5574161 Myosin tail domain-containing protein in Aedes aegypti [Q16RF4]

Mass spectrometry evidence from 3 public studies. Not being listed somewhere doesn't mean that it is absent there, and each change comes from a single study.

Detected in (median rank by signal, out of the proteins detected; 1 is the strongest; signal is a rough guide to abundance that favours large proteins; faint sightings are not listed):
midgut; rank 47 of 2900 (1 study)
testis (Aedes aegypti with Wolbachia pipientis); rank 180 of 2400 (1 study)
adult female; rank 130 of 450 (1 study)
larva; rank 560 of 860 (1 study)

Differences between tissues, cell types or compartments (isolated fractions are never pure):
Aedes aegypti; early embryo vs testis: quantified only in testis (n=3)